== Clostridioides difficile nusB – Transcription antitermination protein NusB ==

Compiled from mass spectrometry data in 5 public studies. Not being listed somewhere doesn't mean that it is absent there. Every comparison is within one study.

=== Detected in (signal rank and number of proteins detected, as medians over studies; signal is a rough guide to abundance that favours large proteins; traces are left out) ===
cultured cells (Clostridioides difficile with Agathobacter rectalis) [#460 of 1700 (1 study)]
cultured cells [#490 of 1600 (3 studies, 450 to 650)]
spores [#600 of 1100 (1 study)]

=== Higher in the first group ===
co-culture with Bifidobacterium longum (separated by transwell membrane, 10 h) vs monoculture [Clostridioides difficile ATCC 9689 cells grown in RCM medium in a transwell bottom chamber]: 2.2-fold (n=4)